# Caenorhabditis elegans CELE_F52G3.1 (BAT2 N-terminal domain-containing protein)

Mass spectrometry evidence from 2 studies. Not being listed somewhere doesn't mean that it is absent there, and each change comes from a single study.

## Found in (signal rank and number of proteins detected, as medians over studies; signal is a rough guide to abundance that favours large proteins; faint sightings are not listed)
• young adult: #3000 of 5400 (1 study)

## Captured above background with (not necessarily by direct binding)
• oligo(dT) pull-downs from young adult wild-type Caenorhabditis elegans worms | UV-crosslinked vs non-crosslinked oligo(dT) capture, wild type | 7.9× (n=2)
• oligo(dT) pull-downs from young adult vhl-1(ok161) mutant Caenorhabditis elegans worms | UV-crosslinked vs non-crosslinked oligo(dT) capture, vhl-1(ok161) mutant | 72× (n=2)